Proteome of fresh-frozen rat kidney (1 to 299 of 2694)

Whole rat kidney was snap-frozen on dry ice and processed with a rapid one-pot protocol. The protocol combines heat denaturation, bead beating and pressure-cycling trypsin digestion. Peptides were measured by data-independent acquisition mass spectrometry.

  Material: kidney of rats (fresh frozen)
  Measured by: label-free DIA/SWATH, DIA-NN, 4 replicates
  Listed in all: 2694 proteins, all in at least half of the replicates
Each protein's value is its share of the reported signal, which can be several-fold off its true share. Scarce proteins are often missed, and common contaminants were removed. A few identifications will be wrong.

1. Hemoglobin subunit beta-1 (Hbb); 79000 ppm
2. Major urinary protein (P02761); 50000 ppm
3. Histone H2B type 1-A (H2bc1); 41000 ppm
4. Hemoglobin subunit alpha-1/2 (Hba1); 33000 ppm
5. Actin, gamma-enteric smooth muscle (Actg2/Acta1); 28000 ppm
6. ATP synthase F(1) complex subunit alpha, mitochondrial (Atp5f1a); 19000 ppm
7. Histone H4 (H4c2); 19000 ppm
8. Actin, cytoplasmic 1 (Actb/Actg1); 17000 ppm
9. ATP synthase F(1) complex catalytic subunit beta, mitochondrial (Atp5f1b); 15000 ppm
10. Histone H3.3 (H3-3b); 12000 ppm
11. Isocitrate dehydrogenase [NADP], mitochondrial (Idh2); 11000 ppm
12. Glyceraldehyde-3-phosphate dehydrogenase (Gapdh); 10000 ppm
13. Fructose-bisphosphate aldolase B (Aldob); 10000 ppm
14. Glutathione S-transferase alpha-1 (Gsta1/Gsta2); 10000 ppm
15. Albumin (Alb); 9900 ppm
16. 2-iminobutanoate/2-iminopropanoate deaminase (Rida); 9900 ppm
17. 10 kDa heat shock protein, mitochondrial (Hspe1); 9200 ppm
18. Superoxide dismutase [Cu-Zn] (Sod1); 8700 ppm
19. Methylmalonate-semialdehyde/malonate-semialdehyde dehydrogenase [acylating], mitochondrial (Aldh6a1); 8100 ppm
20. ADP/ATP translocase 1 (Slc25a4/Slc25a5); 8000 ppm
21. Argininosuccinate synthase (Ass1); 6800 ppm
22. Malate dehydrogenase, cytoplasmic (Mdh1); 6600 ppm
23. Hemoglobin subunit beta-2 (P11517); 6600 ppm
24. 2-Hydroxyacid oxidase 2 (Hao2); 6300 ppm
25. ADP/ATP translocase 2 (Slc25a5); 6100 ppm
26. Alpha-enolase (Eno1); 6000 ppm
27. Cytochrome c oxidase subunit 2 (Mt-co2); 5700 ppm
28. Histone H2B type 1 (Q00715); 5300 ppm
29. Histone H1.4 (H1-4); 5200 ppm
30. Malate dehydrogenase, mitochondrial (Mdh2); 5100 ppm
31. Aldo-keto reductase family 1 member A1 (Akr1a1); 5000 ppm
32. Peptidyl-prolyl cis-trans isomerase A (Ppia); 4800 ppm
33. Peroxiredoxin-1 (Prdx1); 4700 ppm
34. Cytochrome c, somatic (Cycs); 4600 ppm
35. Sodium/potassium-transporting ATPase subunit alpha-1 (Atp1a1); 4600 ppm
36. Macrophage migration inhibitory factor (Mif); 4500 ppm
37. 60 kDa heat shock protein, mitochondrial (Hspd1); 4500 ppm
38. Ubiquitin-ribosomal protein eS31 fusion protein (Rps27a); 4300 ppm
39. Sodium/potassium-transporting ATPase subunit beta-1 (Atp1b1); 3900 ppm
40. Tubulin beta-5 chain (Tubb5/Tubb2a/Tubb2b/…); 3800 ppm
41. Alanine--glyoxylate aminotransferase 2, mitochondrial (Agxt2); 3700 ppm
42. Cytochrome c oxidase subunit 4 isoform 1, mitochondrial (Cox4i1); 3200 ppm
43. Aldehyde dehydrogenase, mitochondrial (Aldh2); 3200 ppm
44. 3-ketoacyl-CoA thiolase, mitochondrial (Acaa2); 3100 ppm
45. Non-selective voltage-gated ion channel VDAC1 (Vdac1); 3100 ppm
46. Aconitate hydratase, mitochondrial (Aco2); 3000 ppm
47. Heat shock cognate 71 kDa protein (Hspa8); 3000 ppm
48. Glutathione peroxidase 3 (Gpx3); 3000 ppm
49. Catalase (Cat); 2900 ppm
50. Isocitrate dehydrogenase [NADP] cytoplasmic (Idh1); 2800 ppm
51. Cytochrome c oxidase subunit 5B, mitochondrial (Cox5b); 2800 ppm
52. ATP synthase peripheral stalk subunit OSCP, mitochondrial (Atp5po); 2700 ppm
53. Tubulin alpha-1C chain (Tuba1c); 2600 ppm
54. Carboxypeptidase Q (Cpq); 2600 ppm
55. Glutathione hydrolase 1 proenzyme (Ggt1); 2600 ppm
56. Heat shock protein 75 kDa, mitochondrial (Trap1); 2600 ppm
57. Acetyl-CoA acetyltransferase, mitochondrial (Acat1); 2500 ppm
58. Phosphoglycerate kinase 1 (Pgk1); 2500 ppm
59. Electron transfer flavoprotein subunit beta (Etfb); 2500 ppm
60. Solute carrier family 25 member 3 (Slc25a3); 2500 ppm
61. Glutamate dehydrogenase 1, mitochondrial (Glud1); 2500 ppm
62. Aspartate aminotransferase, mitochondrial (Got2); 2500 ppm
63. Tubulin beta-4B chain (Tubb4b); 2400 ppm
64. L-lactate dehydrogenase B chain (Ldhb); 2400 ppm
65. Nucleoside diphosphate kinase B (Nme2/Nme1); 2400 ppm
66. Dihydrolipoyllysine-residue succinyltransferase component of 2-oxoglutarate dehydrogenase complex, mitochondrial (Dlst); 2300 ppm
67. Fructose-1,6-bisphosphatase 1 (Fbp1); 2300 ppm
68. Cytochrome c oxidase subunit 6C-2 (Cox6c2); 2300 ppm
69. Tubulin alpha-4A chain (Tuba4a/Tuba3a/Tuba8/…); 2300 ppm
70. Cytochrome c oxidase subunit 5A, mitochondrial (Cox5a); 2200 ppm
71. Kynurenine/alpha-aminoadipate aminotransferase, mitochondrial (Aadat); 2200 ppm
72. ATP synthase F(1) complex subunit gamma, mitochondrial (Atp5f1c); 2200 ppm
73. ATP synthase F(0) complex subunit e, mitochondrial (Atp5me); 2000 ppm
74. Quinone oxidoreductase (Cryz); 2000 ppm
75. Triosephosphate isomerase (Tpi1); 2000 ppm
76. ATP synthase peripheral stalk subunit F6, mitochondrial (Atp5pf); 1900 ppm
77. 3-hydroxyacyl-CoA dehydrogenase type-2 (Hsd17b10); 1900 ppm
78. Aldo-keto reductase family 7 member A3 (Akr7a3); 1900 ppm
79. Glycine N-acyltransferase (Glyat); 1900 ppm
80. Adenylate kinase 4, mitochondrial (Ak4); 1900 ppm
81. Phosphatidylethanolamine-binding protein 1 (Pebp1); 1900 ppm
82. Pyruvate carboxylase, mitochondrial (Pc); 1900 ppm
83. Electron transfer flavoprotein subunit alpha, mitochondrial (Etfa); 1900 ppm
84. ATP synthase F(1) complex subunit delta, mitochondrial (Atp5f1d); 1800 ppm
85. Peroxiredoxin-6 (Prdx6); 1800 ppm
86. Serotransferrin (Tf); 1800 ppm
87. Aldehyde dehydrogenase, cytosolic 1 (Aldh1a7/Aldh1a1); 1800 ppm
88. Parkinson disease protein 7 homolog (Park7); 1800 ppm
89. Glycine amidinotransferase, mitochondrial (Gatm); 1700 ppm
90. ATP synthase F(0) complex subunit f, mitochondrial (Atp5mf); 1700 ppm
91. D-amino-acid oxidase (Dao); 1700 ppm
92. Peroxiredoxin-5, mitochondrial (Prdx5); 1700 ppm
93. Elongation factor 1-alpha 1 (Eef1a1); 1700 ppm
94. Succinate dehydrogenase [ubiquinone] iron-sulfur subunit, mitochondrial (Sdhb); 1700 ppm
95. Heat shock protein HSP 90-beta (Hsp90ab1); 1600 ppm
96. Histone H2A.J (H2aj/H2ac18); 1600 ppm
97. Transketolase (Tkt); 1600 ppm
98. Thiosulfate sulfurtransferase (Tst); 1600 ppm
99. Actin, alpha skeletal muscle (Acta1); 1600 ppm
100. Delta-1-pyrroline-5-carboxylate dehydrogenase, mitochondrial (Aldh4a1); 1600 ppm
101. Aminoacylase-1A (Acy1a); 1500 ppm
102. Thioredoxin (Txn); 1500 ppm
103. Collagen alpha-1(I) chain (Col1a1); 1500 ppm
104. Alpha-aminoadipic semialdehyde dehydrogenase (Aldh7a1); 1500 ppm
105. ATP synthase peripheral stalk subunit b, mitochondrial (Atp5pb); 1500 ppm
106. Cytochrome b-c1 complex subunit 1, mitochondrial (Uqcrc1); 1400 ppm
107. Aquaporin-1 (Aqp1); 1400 ppm
108. Hydroxyacyl-coenzyme A dehydrogenase, mitochondrial (Hadh); 1400 ppm
109. Na(+)/H(+) exchange regulatory cofactor NHE-RF3 (Pdzk1); 1400 ppm
110. Sorbitol dehydrogenase (Sord); 1400 ppm
111. Dihydrolipoyl dehydrogenase, mitochondrial (Dld); 1400 ppm
112. Fatty acid-binding protein, heart (Fabp3); 1400 ppm
113. Na(+)/H(+) exchange regulatory cofactor NHE-RF1 (Nherf1); 1400 ppm
114. Enoyl-CoA hydratase, mitochondrial (Echs1); 1400 ppm
115. D-dopachrome decarboxylase (Ddt); 1300 ppm
116. Glutathione peroxidase 1 (Gpx1); 1300 ppm
117. 4-trimethylaminobutyraldehyde dehydrogenase (Aldh9a1); 1300 ppm
118. Adenosine 5'-monophosphoramidase HINT1 (Hint1); 1300 ppm
119. Glutamate--cysteine ligase catalytic subunit (Gclc); 1300 ppm
120. NADH dehydrogenase [ubiquinone] flavoprotein 2, mitochondrial (Ndufv2); 1300 ppm
121. Cytochrome P450 4A2 (Cyp4a2/Cyp4a14); 1300 ppm
122. Medium-chain specific acyl-CoA dehydrogenase, mitochondrial (Acadm); 1200 ppm
123. Pyridine nucleotide-disulfide oxidoreductase domain-containing protein 2 (Pyroxd2); 1200 ppm
124. Dipeptidyl peptidase 4 (Dpp4); 1200 ppm
125. Glutathione S-transferase theta-2 (Gstt2); 1200 ppm
126. Aflatoxin B1 aldehyde reductase member 2 (Akr7a2); 1200 ppm
127. Stress-70 protein, mitochondrial (Hspa9); 1200 ppm
128. Pyruvate dehydrogenase E1 component subunit alpha, somatic form, mitochondrial (Pdha1); 1200 ppm
129. ATP synthase peripheral stalk subunit d, mitochondrial (Atp5pd); 1200 ppm
130. Acyl-CoA-binding protein (Dbi); 1200 ppm
131. Dihydrolipoyllysine-residue acetyltransferase component of pyruvate dehydrogenase complex, mitochondrial (Dlat); 1200 ppm
132. Calreticulin (Calr); 1200 ppm
133. Transthyretin (Ttr); 1100 ppm
134. Ezrin (Ezr); 1100 ppm
135. Trifunctional enzyme subunit beta, mitochondrial (Hadhb); 1100 ppm
136. Pterin-4-alpha-carbinolamine dehydratase (Pcbd1); 1100 ppm
137. Collagen alpha-2(I) chain (Col1a2); 1100 ppm
138. ATP synthase F(1) complex subunit epsilon, mitochondrial (Atp5f1e); 1100 ppm
139. Adenylate kinase 2, mitochondrial (Ak2); 1100 ppm
140. Carbamoyl-phosphate synthase [ammonia], mitochondrial (Cps1); 1100 ppm
141. Succinate--CoA ligase [ADP/GDP-forming] subunit alpha, mitochondrial (Suclg1); 1100 ppm
142. Moesin (Msn); 1100 ppm
143. Omega-amidase NIT2 (Nit2); 1000 ppm
144. N(G),N(G)-dimethylarginine dimethylaminohydrolase 1 (Ddah1); 1000 ppm
145. Putative protein-lysine deacylase ABHD14B (Abhd14b); 1000 ppm
146. Carbonic anhydrase 2 (Ca2); 1000 ppm
147. Glutamate--cysteine ligase regulatory subunit (Gclm); 1000 ppm
148. Cytochrome b-c1 complex subunit Rieske, mitochondrial (Uqcrfs1); 1000 ppm
149. Superoxide dismutase [Mn], mitochondrial (Sod2); 1000 ppm
150. Lambda-crystallin homolog (Cryl1); 970 ppm
151. Lysozyme C-1 (Lyz1); 970 ppm
152. Annexin A5 (Anxa5); 970 ppm
153. 14-3-3 protein zeta/delta (Ywhaz); 960 ppm
154. Glutathione S-transferase alpha-4 (Gsta4); 960 ppm
155. 2-oxoglutarate dehydrogenase complex component E1 (Ogdh); 950 ppm
156. Succinate dehydrogenase [ubiquinone] flavoprotein subunit, mitochondrial (Sdha); 950 ppm
157. Profilin-1 (Pfn1); 950 ppm
158. Trifunctional enzyme subunit alpha, mitochondrial (Hadha); 950 ppm
159. Methanethiol oxidase (Selenbp1); 940 ppm
160. Non-selective voltage-gated ion channel VDAC2 (Vdac2); 940 ppm
161. Low-density lipoprotein receptor-related protein 2 (Lrp2); 930 ppm
162. Ras-related protein Rab-35 (Rab35); 930 ppm
163. N-acetyltaurine hydrolase (Pter); 930 ppm
164. CDGSH iron-sulfur domain-containing protein 1 (Cisd1); 930 ppm
165. Fructose-bisphosphate aldolase A (Aldoa); 920 ppm
166. Phenylalanine-4-hydroxylase (Pah); 920 ppm
167. Cofilin-1 (Cfl1); 890 ppm
168. Catechol O-methyltransferase (Comt); 890 ppm
169. Calbindin (Calb1); 880 ppm
170. Peroxiredoxin-2 (Prdx2); 870 ppm
171. Acyl-coenzyme A synthetase ACSM2, mitochondrial (Acsm2); 870 ppm
172. 4-hydroxyphenylpyruvate dioxygenase (Hpd); 870 ppm
173. Thioredoxin-dependent peroxide reductase, mitochondrial (Prdx3); 860 ppm
174. Cytochrome b-c1 complex subunit 6, mitochondrial (Uqcrh); 860 ppm
175. Prohibitin 1 (Phb1); 840 ppm
176. 3-ketoacyl-CoA thiolase B, peroxisomal (Acaa1b/Acaa1a); 840 ppm
177. Regucalcin (Rgn); 840 ppm
178. Elongation factor Tu, mitochondrial (Tufm); 830 ppm
179. Citrate synthase, mitochondrial (Cs); 830 ppm
180. Glutamine synthetase (Glul); 830 ppm
181. Cytosolic non-specific dipeptidase (Cndp2); 820 ppm
182. Phosphoenolpyruvate carboxykinase, cytosolic [GTP] (Pck1); 820 ppm
183. Cytochrome b5 (Cyb5a); 820 ppm
184. Myosin-9 (Myh9); 810 ppm
185. Heterogeneous nuclear ribonucleoproteins A2/B1 (Hnrnpa2b1); 800 ppm
186. 3-mercaptopyruvate sulfurtransferase (Mpst); 800 ppm
187. Clathrin heavy chain 1 (Cltc); 800 ppm
188. Cytochrome b-c1 complex subunit 2, mitochondrial (Uqcrc2); 800 ppm
189. Myosin light polypeptide 6 (Myl6); 790 ppm
190. Endoplasmic reticulum chaperone BiP (Hspa5); 780 ppm
191. Liver carboxylesterase 1F (Ces1f); 780 ppm
192. Succinyl-CoA:3-ketoacid coenzyme A transferase 1, mitochondrial (Oxct1); 760 ppm
193. Glutathione S-transferase P (Gstp1); 760 ppm
194. Fumarate hydratase, mitochondrial (Fh); 760 ppm
195. Protein disulfide-isomerase A3 (Pdia3); 760 ppm
196. Long-chain specific acyl-CoA dehydrogenase, mitochondrial (Acadl); 750 ppm
197. Peroxiredoxin-4 (Prdx4); 750 ppm
198. Isoamyl acetate-hydrolyzing esterase 1 homolog (Iah1); 750 ppm
199. Dihydropteridine reductase (Qdpr); 740 ppm
200. Chloride intracellular channel protein 1 (Clic1); 740 ppm
201. Histone H1.0 (H1-0); 740 ppm
202. Aminopeptidase N (Anpep); 730 ppm
203. Cystathionine gamma-lyase (Cth); 730 ppm
204. Pyruvate dehydrogenase E1 component subunit beta, mitochondrial (Pdhb); 730 ppm
205. Enoyl-CoA delta isomerase 1, mitochondrial (Eci1); 730 ppm
206. Liver carboxylesterase B-1 (Q63010); 730 ppm
207. NADH-ubiquinone oxidoreductase 75 kDa subunit, mitochondrial (Ndufs1); 720 ppm
208. Adenosylhomocysteinase (Ahcy); 720 ppm
209. V-type proton ATPase subunit B, brain isoform (Atp6v1b2); 720 ppm
210. V-type proton ATPase subunit E 1 (Atp6v1e1); 720 ppm
211. Tropomyosin alpha-3 chain (Tpm3); 710 ppm
212. Alpha-1-inhibitor 3 (A1i3/Mug1/Mug2); 710 ppm
213. Cytochrome b-c1 complex subunit 8 (Uqcrq); 700 ppm
214. Aldehyde dehydrogenase 1A1 (Aldh1a1); 700 ppm
215. Cytochrome c oxidase subunit 7A2, mitochondrial (Cox7a2); 700 ppm
216. Alpha-actinin-4 (Actn4); 670 ppm
217. N-acyl-aromatic-L-amino acid amidohydrolase (carboxylate-forming) (Acy3); 670 ppm
218. Coactosin-like protein (Cotl1); 670 ppm
219. Retinol-binding protein 4 (Rbp4); 670 ppm
220. Heat shock protein HSP 90-alpha (Hsp90aa1); 660 ppm
221. Protein NDRG1 (Ndrg1); 650 ppm
222. Transitional endoplasmic reticulum ATPase (Vcp); 650 ppm
223. Peroxisomal multifunctional enzyme type 2 (Hsd17b4); 650 ppm
224. Membrane-associated progesterone receptor component 1 (Pgrmc1); 650 ppm
225. 1,5-anhydro-D-fructose reductase (Akr1e2); 650 ppm
226. Fumarylacetoacetase (Fah); 650 ppm
227. L-gulonolactone oxidase (Gulo); 640 ppm
228. Glutathione S-transferase alpha-3 (Gsta3); 640 ppm
229. Ras-related protein Rab-11B (Rab11b); 640 ppm
230. Alpha-methylacyl-CoA racemase (Amacr); 630 ppm
231. L-lactate dehydrogenase A chain (Ldha); 620 ppm
232. Rho GDP-dissociation inhibitor 1 (Arhgdia); 620 ppm
233. Transgelin-2 (Tagln2); 620 ppm
234. Chloride intracellular channel protein 4 (Clic4); 600 ppm
235. Oxaloacetate tautomerase Fahd2a, mitochondrial (Fahd2a); 600 ppm
236. Glutathione synthetase (Gss); 590 ppm
237. Galactose mutarotase (Galm); 580 ppm
238. Large ribosomal subunit protein P2 (Rplp2); 580 ppm
239. Isovaleryl-CoA dehydrogenase, mitochondrial (Ivd); 580 ppm
240. AMP deaminase 1 (Ampd1); 580 ppm
241. Choline dehydrogenase, mitochondrial (Chdh); 570 ppm
242. Cathepsin B (Ctsb); 570 ppm
243. Prohibitin-2 (Phb2); 570 ppm
244. Sulfotransferase 1C2A (Sult1c2a); 570 ppm
245. Xaa-Pro dipeptidase (Pepd); 570 ppm
246. Endoplasmin (Hsp90b1); 560 ppm
247. Solute carrier family 22 member 6 (Slc22a6); 560 ppm
248. Aspartate aminotransferase, cytoplasmic (Got1); 560 ppm
249. Peroxisomal bifunctional enzyme (Ehhadh); 550 ppm
250. Electrogenic sodium bicarbonate cotransporter 1 (Slc4a4); 550 ppm
251. Transforming protein RhoA (Rhoa); 550 ppm
252. Ester hydrolase C11orf54 homolog (Q5U2Q3); 540 ppm
253. Ras-related C3 botulinum toxin substrate 1 (Rac1); 540 ppm
254. Tubulin beta-2A chain (Tubb2a/Tubb2b); 530 ppm
255. Mitochondrial 2-oxoglutarate/malate carrier protein (Slc25a11); 530 ppm
256. Spectrin alpha chain, non-erythrocytic 1 (Sptan1); 520 ppm
257. Kinesin-like protein KIF21B (Kif21b); 520 ppm
258. Dipeptidase 1 (Dpep1); 520 ppm
259. Phosphoglycerate mutase 1 (Pgam1); 510 ppm
260. Triokinase/FMN cyclase (Tkfc); 510 ppm
261. ATP-binding cassette sub-family B member 6 (Abcb6); 510 ppm
262. ES1 protein homolog, mitochondrial (P56571); 510 ppm
263. C-1-tetrahydrofolate synthase, cytoplasmic (Mthfd1); 510 ppm
264. Creatine kinase U-type, mitochondrial (Ckmt1); 500 ppm
265. PDZK1-interacting protein 1 (Pdzk1ip1); 500 ppm
266. Large ribosomal subunit protein eL6 (Rpl6); 500 ppm
267. Isocitrate dehydrogenase [NAD] subunit alpha, mitochondrial (Idh3a); 500 ppm
268. Pyruvate kinase PKM (Pkm); 500 ppm
269. Mitochondrial pyruvate carrier 2 (Mpc2); 490 ppm
270. Peroxisomal trans-2-enoyl-CoA reductase (Pecr); 490 ppm
271. Eukaryotic initiation factor 4A-II (Eif4a2); 490 ppm
272. Cytosolic 10-formyltetrahydrofolate dehydrogenase (Aldh1l1); 480 ppm
273. Adenine phosphoribosyltransferase (Aprt); 480 ppm
274. 3-hydroxyisobutyrate dehydrogenase, mitochondrial (Hibadh); 480 ppm
275. 2,4-dienoyl-CoA reductase [(3E)-enoyl-CoA-producing], mitochondrial (Decr1); 470 ppm
276. Cytoplasmic aconitate hydratase (Aco1); 470 ppm
277. ADP-ribosylation factor 1 (Arf1); 470 ppm
278. Elongation factor 2 (Eef2); 470 ppm
279. Ornithine aminotransferase, mitochondrial (Oat); 460 ppm
280. Sulfite oxidase, mitochondrial (Suox); 460 ppm
281. Tubulin beta-3 chain (Tubb3); 460 ppm
282. Rab GDP dissociation inhibitor beta (Gdi2); 460 ppm
283. Calmodulin-1 (Calm1/Calm2/Calm3); 450 ppm
284. L-xylulose reductase (Dcxr); 450 ppm
285. Ras-related protein Rap-1A (Rap1a/Rap1b); 440 ppm
286. 14-3-3 protein epsilon (Ywhae); 440 ppm
287. Vimentin (Vim); 440 ppm
288. Eukaryotic translation initiation factor 5A-1 (Eif5a); 440 ppm
289. Cytochrome P450 4A14 (Cyp4a14); 440 ppm
290. Retinol-binding protein 1 (Rbp1); 430 ppm
291. Sideroflexin-1 (Sfxn1); 430 ppm
292. High mobility group protein B1 (Hmgb1); 430 ppm
293. Apoptosis-inducing factor 1, mitochondrial (Aifm1); 430 ppm
294. Alpha-1-antiproteinase (Serpina1); 430 ppm
295. Glycerol-3-phosphate dehydrogenase [NAD(+)], cytoplasmic (Gpd1); 430 ppm
296. Cytosol aminopeptidase (Lap3); 430 ppm
297. Glycine cleavage system H protein, mitochondrial (Gcsh); 430 ppm
298. Threonine synthase-like 2 (Thnsl2); 420 ppm
299. Disabled homolog 2 (Dab2); 420 ppm

Major urinary protein (alpha-2u-globulin) ranks near the top. In male rats this protein is made in the liver, filtered by the glomerulus and taken up by proximal tubule cells. Kidney enzymes and transporters also appear, including 2-hydroxyacid oxidase 2, alanine–glyoxylate aminotransferase 2, glutathione peroxidase 3 and the Na+/K+-ATPase, alongside many mitochondrial proteins; haemoglobin reflects blood in the organ.